Title: Uncharacterized protein (H16_B1069), Cupriavidus necator [Q0K2B4]

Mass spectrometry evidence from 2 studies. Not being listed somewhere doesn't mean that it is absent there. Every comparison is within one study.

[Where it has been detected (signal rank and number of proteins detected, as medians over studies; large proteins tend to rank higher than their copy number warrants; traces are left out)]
- cultured cells [#1200 of 3100 (2 studies, 1100 to 1200)]

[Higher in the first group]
- Cupriavidus necator H16 strain 2071 autotrophic cultures; 5% CO2 vs 0.05% CO2: 1.7x (n=3)

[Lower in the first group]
- Cupriavidus necator H16 cells from substrate-limited chemostats; dilution rate 0.25 per h vs 0.05 per h, both fructose-limited: 4.2x (n=4)